# Proteins of the outer membrane fraction of cultured Liberibacter crescens BT-1 (1 to 309 of 618)

Liberibacter crescens is the only culturable member of the genus that includes the uncultured phloem bacteria behind citrus Huanglongbing (greening), so it serves as their laboratory stand-in. Cultured cells were broken by sonication and their envelopes pelleted. The detergent Sarkosyl was then used to dissolve the inner (cytoplasmic) membrane, leaving the outer membrane, which was collected by ultracentrifugation.

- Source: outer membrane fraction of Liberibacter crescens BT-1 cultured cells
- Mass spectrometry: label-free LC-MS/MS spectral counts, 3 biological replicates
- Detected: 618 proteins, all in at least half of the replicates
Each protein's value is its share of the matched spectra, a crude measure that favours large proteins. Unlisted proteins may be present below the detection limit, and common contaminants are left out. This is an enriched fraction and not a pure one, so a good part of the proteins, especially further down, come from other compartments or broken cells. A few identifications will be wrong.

| rank | gene or accession | description | share (%) |
| --- | --- | --- | --- |
| 1 | AGA65052.1 | Porin | 9.2 |
| 2 | AGA65143.1 | 25 kDa outer-membrane immunogenic protein precursor | 5.7 |
| 3 | AGA64980.1 | RND efflux system, outer membrane lipoprotein CmeC | 5.3 |
| 4 | AGA64040.1 | Outer membrane protein assembly factor YaeT precursor | 5.2 |
| 5 | AGA64249.1 | Heat shock protein 60 family chaperone GroEL | 3.9 |
| 6 | AGA65276.1 | Type II/IV secretion system secretin RcpA/CpaC, Flp pilus assembly | 2.5 |
| 7 | AGA64343.1 | Outer membrane lipoprotein omp16 precursor | 2.2 |
| 8 | AGA64614.1 | hypothetical protein B488_06220 | 2.2 |
| 9 | AGA64650.1 | Outer membrane lipoprotein omp16 precursor | 2 |
| 10 | AGA65195.1 | Chaperone protein DnaK | 1.6 |
| 11 | AGA64400.1 | Translation elongation factor Tu | 1.3 |
| 12 | AGA65275.1 | components of type IV pilus | 0.99 |
| 13 | WP_041770579.1 | hypothetical protein | 0.86 |
| 14 | AGA64835.1 | DNA-directed RNA polymerase beta' subunit | 0.76 |
| 15 | AGA64470.1 |  | 0.75 |
| 16 | AGA64823.1 | Membrane lipoprotein | 0.74 |
| 17 | AGA64105.1 | SSU ribosomal protein S1p | 0.67 |
| 18 | AGA64822.1 | Putative ABC Transporter Atp-Binding Protein | 0.63 |
| 19 | AGA64846.1 | D-3-phosphoglycerate dehydrogenase | 0.6 |
| 20 | AGA64636.1 | kinesin-like protein | 0.59 |
| 21 | AGA65241.1 | HtrA protease/chaperone protein | 0.55 |
| 22 | AGA64033.1 | SSU ribosomal protein S2p (SAe) | 0.47 |
| 23 | AGA64234.1 | Outer membrane protein Imp / Organic solvent tolerance protein precursor | 0.47 |
| 24 | AGA65155.1 | hypothetical protein B488_11630 | 0.45 |
| 25 | AGA64371.1 | Glutamine synthetase type I | 0.44 |
| 26 | AGA64836.1 | DNA-directed RNA polymerase beta subunit | 0.42 |
| 27 | AGA64034.1 | Translation elongation factor Ts | 0.41 |
| 28 | AGA65295.1 | hypothetical protein B488_13030 | 0.4 |
| 29 | AGA64028.1 | Polyribonucleotide nucleotidyltransferase | 0.4 |
| 30 | AGA64110.1 | General substrate transporter | 0.39 |
| 31 | AGA64839.1 | LSU ribosomal protein L1p (L10Ae) | 0.39 |
| 32 | AGA65017.1 | Cell division trigger factor | 0.39 |
| 33 | AGA64591.1 | competence lipoprotein ComL | 0.38 |
| 34 | AGA64788.1 | Zinc ABC transporter, periplasmic-binding protein ZnuA | 0.35 |
| 35 | AGA64399.1 | Translation elongation factor G | 0.35 |
| 36 | AGA64840.1 | LSU ribosomal protein L11p (L12e) | 0.35 |
| 37 | AGA65006.1 | Manganese ABC transporter, periplasmic-binding protein SitA | 0.35 |
| 38 | WP_041771196.1 | pilus assembly protein N-terminal domain-containing protein | 0.35 |
| 39 | AGA64735.1 | Succinyl-CoA ligase (ADP-forming) alpha chain | 0.34 |
| 40 | AGA64361.1 | NADPH:quinone oxidoreductase 2 | 0.34 |
| 41 | AGA65007.1 | Manganese ABC transporter, ATP-binding protein SitB | 0.34 |
| 42 | AGA64331.1 | Carboxyl-terminal protease | 0.33 |
| 43 | AGA64342.1 | tolB protein precursor | 0.31 |
| 44 | AGA64405.1 | LSU ribosomal protein L2p (L8e) | 0.3 |
| 45 | AGA64736.1 | Succinyl-CoA ligase (ADP-forming) beta chain | 0.3 |
| 46 | AGA65095.1 | Dihydrolipoamide acetyltransferase component of pyruvate dehydrogenase complex | 0.3 |
| 47 | AGA64987.1 | Protein-export membrane protein SecD | 0.29 |
| 48 | AGA64275.1 | ClpB protein | 0.29 |
| 49 | AGA64421.1 | LSU ribosomal protein L15p (L27Ae) | 0.29 |
| 50 | AGA64518.1 | SSU ribosomal protein S4p (S9e) | 0.28 |
| 51 | AGA65210.1 | NAD-dependent glyceraldehyde-3-phosphate dehydrogenase | 0.28 |
| 52 | AGA64426.1 | DNA-directed RNA polymerase alpha subunit | 0.27 |
| 53 | AGA65171.1 | ATP synthase alpha chain | 0.27 |
| 54 | AGA64549.1 | putative lipoprotein | 0.26 |
| 55 | AGA64653.1 | Phosphoethanolamine transferase EptA | 0.26 |
| 56 | AGA64013.1 | Cyclic beta-1,2-glucan synthase | 0.26 |
| 57 | AGA64113.1 | Aconitate hydratase | 0.26 |
| 58 | AGA65154.1 | putative surface antigen | 0.26 |
| 59 | AGA65274.1 | Type II/IV secretion system ATPase TadZ/CpaE, Flp pilus assembly | 0.26 |
| 60 | AGA64023.1 | Translation initiation factor 2 | 0.26 |
| 61 | AGA64559.1 | ABC transporter, ATP-binding protein | 0.26 |
| 62 | AGA64022.1 | Transcription termination protein NusA | 0.25 |
| 63 | AGA65313.1 | Inner membrane protein translocase component YidC, long form | 0.25 |
| 64 | AGA65289.1 | putative carboxynorspermidine dehydrogenase | 0.25 |
| 65 | AGA64132.1 | TPR domain protein | 0.25 |
| 66 | AGA64369.1 | ATP-dependent RNA helicase | 0.25 |
| 67 | AGA65004.1 | 3-oxoacyl-(acyl-carrier protein) reductase | 0.25 |
| 68 | AGA64611.1 | Mlr4354 like protein | 0.24 |
| 69 | AGA64311.1 | LSU ribosomal protein L9p | 0.24 |
| 70 | AGA64403.1 | LSU ribosomal protein L4p (L1e) | 0.24 |
| 71 | AGA64402.1 | LSU ribosomal protein L3p (L3e) | 0.24 |
| 72 | AGA65347.1 | Phosphoenolpyruvate carboxykinase (ATP) | 0.23 |
| 73 | AGA65208.1 | Fructose-bisphosphate aldolase class I | 0.23 |
| 74 | AGA65169.1 | ATP synthase beta chain | 0.23 |
| 75 | AGA64124.1 | Carbamoyl-phosphate synthase large chain | 0.23 |
| 76 | AGA64671.1 | Glycosyltransferase | 0.23 |
| 77 | AGA65359.1 | Acetyl-coenzyme A carboxyl transferase beta chain | 0.23 |
| 78 | AGA64418.1 | LSU ribosomal protein L18p (L5e) | 0.23 |
| 79 | AGA64408.1 | SSU ribosomal protein S3p (S3e) | 0.22 |
| 80 | AGA65339.1 | ATP-dependent hsl protease ATP-binding subunit HslU | 0.22 |
| 81 | AGA64398.1 | SSU ribosomal protein S7p (S5e) | 0.22 |
| 82 | AGA65134.1 | Flp pilus assembly protein TadD, contains TPR repeat | 0.22 |
| 83 | AGA65094.1 | Pyruvate dehydrogenase E1 component beta subunit | 0.22 |
| 84 | AGA65260.1 | Signal recognition particle, subunit Ffh SRP54 | 0.22 |
| 85 | AGA65002.1 | 3-oxoacyl-(acyl-carrier-protein) synthase, KASII | 0.22 |
| 86 | AGA65222.1 | NAD-specific glutamate dehydrogenase, large form | 0.22 |
| 87 | AGA64907.1 | ATP-dependent Clp protease ATP-binding subunit ClpX | 0.22 |
| 88 | AGA64820.1 | NADP-dependent malic enzyme | 0.21 |
| 89 | AGA64589.1 | Cell division protein FtsZ | 0.21 |
| 90 | AGA65196.1 | Chaperone protein DnaJ | 0.21 |
| 91 | AGA64732.1 | Dihydrolipoamide dehydrogenase of 2-oxoglutarate dehydrogenase | 0.21 |
| 92 | AGA64412.1 | LSU ribosomal protein L14p (L23e) | 0.21 |
| 93 | AGA65030.1 | Inosine-5'-monophosphate dehydrogenase | 0.2 |
| 94 | AGA64733.1 | Dihydrolipoamide succinyltransferase component (E2) of 2-oxoglutarate dehydrogenase complex | 0.2 |
| 95 | AGA65087.1 | Citrate synthase (si) | 0.2 |
| 96 | AGA64445.1 | Fumarate hydratase class II | 0.2 |
| 97 | AGA65264.1 | LSU ribosomal protein L19p | 0.2 |
| 98 | AGA64288.1 | Enoyl-(acyl-carrier-protein) reductase (NADH) | 0.2 |
| 99 | AGA64322.1 | Protein export cytoplasm protein SecA ATPase RNA helicase | 0.19 |
| 100 | AGA64346.1 | Cell division protein FtsH | 0.19 |
| 101 | AGA65268.1 | Nonheme iron-containing ferritin | 0.18 |
| 102 | AGA64404.1 | LSU ribosomal protein L23p (L23Ae) | 0.18 |
| 103 | AGA64237.1 | Cytosol aminopeptidase PepA | 0.18 |
| 104 | AGA64869.1 | ATP-dependent Clp protease ATP-binding subunit ClpA | 0.18 |
| 105 | AGA64910.1 | SSU ribosomal protein S9p (S16e) | 0.18 |
| 106 | AGA64401.1 | SSU ribosomal protein S10p (S20e) | 0.17 |
| 107 | AGA64117.1 | Isoleucyl-tRNA synthetase | 0.17 |
| 108 | AGA64351.1 | Ribonucleotide reductase of class Ia (aerobic), alpha subunit | 0.17 |
| 109 | AGA65029.1 | carboxypeptidase-related protein | 0.17 |
| 110 | AGA64092.1 | Threonine synthase | 0.17 |
| 111 | AGA64564.1 | outer membrane protein | 0.17 |
| 112 | AGA65108.1 | Phosphatidylserine decarboxylase | 0.17 |
| 113 | AGA64416.1 | SSU ribosomal protein S8p (S15Ae) | 0.16 |
| 114 | AGA64417.1 | LSU ribosomal protein L6p (L9e) | 0.16 |
| 115 | AGA64906.1 | ATP-dependent protease La Type I | 0.16 |
| 116 | AGA65329.1 | RND efflux transporter | 0.16 |
| 117 | AGA64628.1 | HflK protein | 0.16 |
| 118 | AGA64878.1 | ABC-type polar amino acid transport system, ATPase component | 0.16 |
| 119 | AGA65370.1 | Transcription termination factor Rho | 0.16 |
| 120 | AGA64838.1 | LSU ribosomal protein L10p (P0) | 0.16 |
| 121 | AGA65327.1 | RNA polymerase sigma factor RpoD | 0.16 |
| 122 | AGA64299.1 | L-cystine uptake protein TcyP | 0.16 |
| 123 | AGA64036.1 | Ribosome recycling factor | 0.16 |
| 124 | AGA64362.1 | putative C4-dicarboxylate transport protein | 0.16 |
| 125 | AGA65181.1 | Ubiquinone/menaquinone biosynthesis methyltransferase UbiE | 0.16 |
| 126 | AGA64352.1 | ATP-dependent Clp protease proteolytic subunit | 0.16 |
| 127 | AGA64571.1 | Putative stomatin/prohibitin-family membrane protease subunit YbbK | 0.15 |
| 128 | AGA65093.1 | Pyruvate dehydrogenase E1 component alpha subunit | 0.15 |
| 129 | AGA64292.1 | hypothetical protein B488_02990 | 0.15 |
| 130 | AGA65361.1 | DNA gyrase subunit B | 0.15 |
| 131 | AGA65091.1 | Enolase | 0.15 |
| 132 | AGA65277.1 | Flp pilus assembly protein RcpC/CpaB | 0.15 |
| 133 | AGA65014.1 | Argininosuccinate synthase | 0.15 |
| 134 | AGA64414.1 | LSU ribosomal protein L5p (L11e) | 0.15 |
| 135 | AGA65170.1 | ATP synthase gamma chain | 0.15 |
| 136 | AGA64687.1 | hypothetical protein B488_06950 | 0.15 |
| 137 | AGA64629.1 | HflC protein | 0.14 |
| 138 | AGA63999.1 | hypothetical protein B488_00060 | 0.14 |
| 139 | AGA64752.1 | putative transmembrane protein | 0.14 |
| 140 | AGA65045.1 | hypothetical protein B488_10530 | 0.14 |
| 141 | AGA64293.1 | Peptidyl-prolyl cis-trans isomerase PpiD | 0.14 |
| 142 | AGA65013.1 | GTP-binding protein TypA/BipA | 0.14 |
| 143 | AGA65306.1 | Periplasmic thiol:disulfide interchange protein DsbA | 0.14 |
| 144 | AGA64456.1 | Isocitrate dehydrogenase (NADP) | 0.14 |
| 145 | AGA64284.1 | putative two component response regulator nitrogen assimilation regulatory protein | 0.13 |
| 146 | AGA65146.1 | hypothetical protein B488_11540 | 0.13 |
| 147 | AGA64560.1 | Thiol peroxidase, Bcp-type | 0.13 |
| 148 | AGA64093.1 | Mitochondrial processing peptidase-like protein | 0.13 |
| 149 | AGA65019.1 | Branched-chain amino acid transport ATP-binding protein LivG | 0.13 |
| 150 | AGA65135.1 | NAD-dependent epimerase/dehydratase | 0.13 |
| 151 | AGA64995.1 | Lipid A export ATP-binding/permease protein MsbA | 0.13 |
| 152 | AGA64147.1 | NifU-like domain protein | 0.13 |
| 153 | AGA64415.1 | SSU ribosomal protein S14p (S29e) | 0.13 |
| 154 | AGA64970.1 | Aspartyl-tRNA(Asn) amidotransferase subunit A | 0.13 |
| 155 | AGA64407.1 | LSU ribosomal protein L22p (L17e) | 0.13 |
| 156 | AGA64359.1 | papain cysteine protease family protein | 0.13 |
| 157 | AGA64413.1 | LSU ribosomal protein L24p (L26e) | 0.12 |
| 158 | AGA64376.1 | DNA gyrase subunit A | 0.12 |
| 159 | AGA64847.1 | Phosphoserine aminotransferase | 0.12 |
| 160 | AGA64079.1 | Thiamin-phosphate pyrophosphorylase | 0.12 |
| 161 | AGA65228.1 | Ribose-phosphate pyrophosphokinase | 0.12 |
| 162 | AGA64711.1 | rRNA small subunit methyltransferase H | 0.12 |
| 163 | AGA64443.1 | RecA protein | 0.12 |
| 164 | AGA65105.1 | putative lipoprotein | 0.12 |
| 165 | AGA64951.1 | Transaldolase | 0.12 |
| 166 | AGA65258.1 | Signal recognition particle receptor protein FtsY, alpha subunit | 0.12 |
| 167 | AGA64905.1 | DNA-binding protein HU-beta | 0.11 |
| 168 | WP_051012108.1 | hypothetical protein | 0.11 |
| 169 | AGA64798.1 | hypothetical protein B488_08060 | 0.11 |
| 170 | AGA64772.1 | hypothetical protein B488_07800 | 0.11 |
| 171 | AGA65121.1 | LSU ribosomal protein L28p | 0.11 |
| 172 | AGA64154.1 | putative HTH-type transcriptional regulator | 0.11 |
| 173 | AGA64945.1 | Flagellin protein FlaA | 0.11 |
| 174 | AGA64317.1 | Oligopeptide transport ATP-binding protein OppD | 0.11 |
| 175 | AGA64026.1 | SSU ribosomal protein S15p (S13e) | 0.11 |
| 176 | AGA64420.1 | LSU ribosomal protein L30p (L7e) | 0.11 |
| 177 | AGA65211.1 | Transketolase | 0.11 |
| 178 | WP_041770507.1 | beta-ketoacyl-ACP synthase I | 0.11 |
| 179 | AGA65261.1 | SSU ribosomal protein S16p | 0.11 |
| 180 | AGA64562.1 | Tyrosyl-tRNA synthetase | 0.11 |
| 181 | AGA64865.1 | Iron-sulfur cluster assembly ATPase protein SufC | 0.11 |
| 182 | AGA64524.1 | putative lipoprotein | 0.1 |
| 183 | AGA64339.1 | MotA/TolQ/ExbB proton channel family protein | 0.1 |
| 184 | AGA64419.1 | SSU ribosomal protein S5p (S2e) | 0.1 |
| 185 | AGA64575.1 | Oligoendopeptidase F | 0.1 |
| 186 | AGA64018.1 | hypothetical protein B488_00250 | 0.1 |
| 187 | AGA64841.1 | Transcription antitermination protein NusG | 0.1 |
| 188 | AGA64734.1 | 2-oxoglutarate dehydrogenase E1 component | 0.1 |
| 189 | AGA65069.1 | L-proline glycine betaine ABC transport system permease protein ProV | 0.1 |
| 190 | AGA64248.1 | Heat shock protein 60 family co-chaperone GroES | 0.1 |
| 191 | AGA65018.1 | Branched-chain amino acid transport ATP-binding protein LivF | 0.1 |
| 192 | AGA65040.1 | Aspartate-semialdehyde dehydrogenase | 0.099 |
| 193 | AGA64808.1 | Glycyl-tRNA synthetase beta chain | 0.099 |
| 194 | AGA64164.1 | LSU ribosomal protein L25p | 0.098 |
| 195 | AGA64915.1 | Pyrophosphate--fructose 6-phosphate 1-phosphotransferase, alpha subunit | 0.097 |
| 196 | AGA64204.1 | Argininosuccinate lyase | 0.096 |
| 197 | AGA64256.1 | NADH-ubiquinone oxidoreductase chain G | 0.096 |
| 198 | AGA64424.1 | SSU ribosomal protein S13p (S18e) | 0.095 |
| 199 | AGA64521.1 | putative monothiol glutaredoxin ycf64-like protein | 0.095 |
| 200 | WP_041770700.1 | methionine--tRNA ligase | 0.094 |
| 201 | AGA64666.1 | phosphoglucomutase protein | 0.093 |
| 202 | AGA64423.1 | Adenylate kinase | 0.093 |
| 203 | AGA65117.1 | Biosynthetic Aromatic amino acid aminotransferase beta | 0.092 |
| 204 | AGA64099.1 | Enoyl-(acyl-carrier-protein) reductase (NADH) | 0.091 |
| 205 | AGA65041.1 | Membrane-bound lytic murein transglycosylase B precursor | 0.091 |
| 206 | AGA64730.1 | hypothetical protein B488_07380 | 0.091 |
| 207 | AGA65224.1 | IMP cyclohydrolase / Phosphoribosylaminoimidazolecarboxamide formyltransferase | 0.091 |
| 208 | AGA64903.1 | Biotin carboxylase of acetyl-CoA carboxylase | 0.09 |
| 209 | AGA65252.1 | Phosphate transport system regulatory protein PhoU | 0.09 |
| 210 | AGA64553.1 | fucose/glucose/galactose-like permease | 0.09 |
| 211 | AGA64737.1 | Malate dehydrogenase | 0.09 |
| 212 | AGA64422.1 | Preprotein translocase secY subunit | 0.089 |
| 213 | AGA64341.1 | TolA protein | 0.089 |
| 214 | AGA64739.1 | Flagellar hook-length control protein FliK | 0.088 |
| 215 | AGA65331.1 | putative Co/Zn/Cd efflux system membrane fusion protein | 0.088 |
| 216 | AGA64318.1 | Peptide/opine/nickel uptake family ABC transporter, periplasmic substrate-binding protein | 0.087 |
| 217 | AGA64112.1 | Putative Zn-dependent protease | 0.087 |
| 218 | AGA65330.1 | RND efflux membrane fusion protein | 0.087 |
| 219 | AGA65363.1 | Protein export cytoplasm chaperone protein SecB | 0.086 |
| 220 | AGA64100.1 | 3-oxoacyl-(acyl-carrier-protein) synthase, KASI | 0.086 |
| 221 | AGA64425.1 | SSU ribosomal protein S11p (S14e) | 0.084 |
| 222 | WP_041770689.1 | alpha/beta hydrolase | 0.084 |
| 223 | AGA64155.1 | S-adenosylmethionine synthetase | 0.084 |
| 224 | AGA64347.1 | Phosphoglucosamine mutase | 0.083 |
| 225 | AGA64396.1 | DNA topoisomerase I | 0.081 |
| 226 | AGA65152.1 | GTP-binding protein HflX | 0.08 |
| 227 | AGA64111.1 | putative membrane protein | 0.08 |
| 228 | AGA65360.1 | putative oxidoreductase protein | 0.079 |
| 229 | AGA64042.1 | (3R)-hydroxymyristoyl-(acyl carrier protein) dehydratase | 0.079 |
| 230 | AGA65326.1 | hypothetical protein B488_13340 | 0.078 |
| 231 | AGA65128.1 | hypothetical protein B488_11360 | 0.078 |
| 232 | AGA64128.1 | Transcriptional regulator, GntR family / Aspartate aminotransferase | 0.078 |
| 233 | AGA64406.1 | SSU ribosomal protein S19p (S15e) | 0.078 |
| 234 | AGA64925.1 | DNA polymerase I | 0.077 |
| 235 | AGA64397.1 | SSU ribosomal protein S12p (S23e) | 0.077 |
| 236 | AGA64310.1 | Replicative DNA helicase | 0.077 |
| 237 | AGA65265.1 | 6-phosphogluconate dehydrogenase, decarboxylating | 0.076 |
| 238 | AGA64455.1 | CTP synthase | 0.076 |
| 239 | AGA64969.1 | Aspartyl-tRNA(Asn) amidotransferase subunit B | 0.076 |
| 240 | AGA64751.1 | hypothetical protein B488_07590 | 0.075 |
| 241 | AGA64218.1 | Chorismate synthase | 0.073 |
| 242 | AGA65127.1 | Acetyl-coenzyme A carboxyl transferase alpha chain | 0.073 |
| 243 | AGA64314.1 | SSU ribosomal protein S6p | 0.072 |
| 244 | AGA65316.1 | Biotin synthase | 0.072 |
| 245 | AGA64946.1 | Acyl-CoA dehydrogenase | 0.071 |
| 246 | AGA64088.1 | Branched-chain amino acid ABC transporter, amino acid-binding protein | 0.071 |
| 247 | AGA64306.1 | Amidophosphoribosyltransferase | 0.071 |
| 248 | AGA63997.1 | Chromosome (plasmid) partitioning protein ParB / Stage 0 sporulation protein J | 0.07 |
| 249 | AGA64741.1 | Succinate dehydrogenase flavoprotein subunit | 0.07 |
| 250 | AGA64278.1 | Superoxide dismutase (Fe) | 0.069 |
| 251 | AGA64851.1 | Inositol-1-monophosphatase | 0.069 |
| 252 | AGA64280.1 | hypothetical protein B488_02870 | 0.069 |
| 253 | AGA64909.1 | LSU ribosomal protein L13p (L13Ae) | 0.069 |
| 254 | AGA64039.1 | putative zinc metallopeptidase protein | 0.068 |
| 255 | AGA64409.1 | LSU ribosomal protein L16p (L10e) | 0.068 |
| 256 | AGA65188.1 | Ribonuclease PH | 0.068 |
| 257 | AGA64488.1 | hypothetical protein B488_04960 | 0.068 |
| 258 | AGA65273.1 | Type II/IV secretion system ATP hydrolase TadA/VirB11/CpaF, TadA subfamily | 0.068 |
| 259 | AGA65057.1 | LSU ribosomal protein L20p | 0.067 |
| 260 | AGA64063.1 | hypothetical protein B488_00700 | 0.067 |
| 261 | AGA64981.1 | Histidyl-tRNA synthetase | 0.066 |
| 262 | AGA65357.1 | thioredoxin C-1 | 0.066 |
| 263 | AGA64690.1 | Glucokinase | 0.066 |
| 264 | AGA64050.1 | DNA polymerase III subunits gamma and tau | 0.065 |
| 265 | AGA64122.1 | Glycosyltransferase | 0.064 |
| 266 | AGA64133.1 | Thiamin biosynthesis protein ThiC | 0.064 |
| 267 | AGA65065.1 | Phosphoribosylformylglycinamidine cyclo-ligase | 0.063 |
| 268 | AGA64543.1 | Dihydrodipicolinate synthase | 0.062 |
| 269 | AGA64068.1 | Cytoplasmic axial filament protein CafA and Ribonuclease G | 0.062 |
| 270 | AGA64354.1 | Outer membrane lipoprotein OmlA | 0.062 |
| 271 | AGA65151.1 | 23S rRNA (guanosine-2'-O-)-methyltransferase rlmB | 0.061 |
| 272 | AGA64411.1 | SSU ribosomal protein S17p (S11e) | 0.061 |
| 273 | AGA64053.1 | D-2-hydroxyglutarate dehydrogenase | 0.06 |
| 274 | AGA64651.1 | hypothetical protein B488_06590 | 0.06 |
| 275 | AGA65086.1 | Topoisomerase IV subunit A | 0.06 |
| 276 | AGA65055.1 | Phenylalanyl-tRNA synthetase beta chain | 0.059 |
| 277 | AGA64633.1 | Glutamyl-tRNA synthetase | 0.059 |
| 278 | AGA64988.1 | Binding-protein-dependent transport systems inner membrane component | 0.058 |
| 279 | AGA65153.1 | hypothetical protein B488_11610 | 0.057 |
| 280 | AGA64864.1 | Iron-sulfur cluster assembly protein SufD | 0.056 |
| 281 | AGA65343.1 | Phosphoribosylformimino-5-aminoimidazole carboxamide ribotide isomerase | 0.056 |
| 282 | AGA65362.1 | hypothetical protein B488_13700 | 0.056 |
| 283 | AGA65180.1 | Ubiquinone biosynthesis monooxygenase UbiB | 0.055 |
| 284 | AGA64427.1 | LSU ribosomal protein L17p | 0.055 |
| 285 | AGA64158.1 | GTP-binding protein EngA | 0.055 |
| 286 | AGA65107.1 | ABC transporter HlyB/MsbA family | 0.055 |
| 287 | AGA64444.1 | Alanyl-tRNA synthetase | 0.055 |
| 288 | AGA64120.1 | Pyruvate kinase | 0.055 |
| 289 | AGA64501.1 | hypothetical protein B488_05090 | 0.054 |
| 290 | AGA64048.1 | 3-deoxy-manno-octulosonate cytidylyltransferase | 0.054 |
| 291 | AGA65046.1 | Methionine ABC transporter ATP-binding protein | 0.054 |
| 292 | AGA64740.1 | Succinate dehydrogenase iron-sulfur protein | 0.054 |
| 293 | AGA64632.1 | Lysyl-tRNA synthetase (class II) | 0.054 |
| 294 | AGA65216.1 | hypothetical protein B488_12240 | 0.053 |
| 295 | AGA64143.1 | Acetylornithine aminotransferase | 0.053 |
| 296 | AGA64375.1 | Single-stranded DNA-binding protein | 0.053 |
| 297 | AGA64979.1 | RND efflux system, inner membrane transporter CmeB | 0.052 |
| 298 | AGA64308.1 | DNA repair protein RadA | 0.052 |
| 299 | AGA64267.1 | Lipoprotein releasing system transmembrane protein LolC | 0.052 |
| 300 | AGA65081.1 | Serine hydroxymethyltransferase | 0.051 |
| 301 | AGA64118.1 | Phage repressor | 0.051 |
| 302 | AGA64230.1 | DNA mismatch repair protein MutL | 0.051 |
| 303 | AGA65060.1 | Translation elongation factor LepA | 0.051 |
| 304 | AGA64656.1 | Ribosomal RNA large subunit methyltransferase N | 0.051 |
| 305 | AGA65032.1 | hypothetical protein B488_10400 | 0.051 |
| 306 | AGA64515.1 | Two-component sensor histidine kinase PleC | 0.051 |
| 307 | AGA65358.1 | Dihydrofolate synthase / Folylpolyglutamate synthase | 0.051 |
| 308 | AGA64729.1 | Glutathione reductase | 0.05 |
| 309 | AGA65140.1 | ABC-type nitrate/sulfonate/bicarbonate transport system, ATPase component | 0.05 |

The top of the list is dominated by outer membrane proteins: a porin, the Omp25-type immunogenic protein, the efflux channel CmeC, the β-barrel assembly factor YaeT (BamA), Omp16 lipoproteins and the Flp pilus secretin RcpA/CpaC. Cytoplasmic proteins such as GroEL, DnaK, EF-Tu, ribosomal proteins and RNA polymerase subunits also rank fairly high. Some of these may be surface-associated moonlighting proteins, but part is likely carryover from the extraction, so this fraction is enriched rather than pure.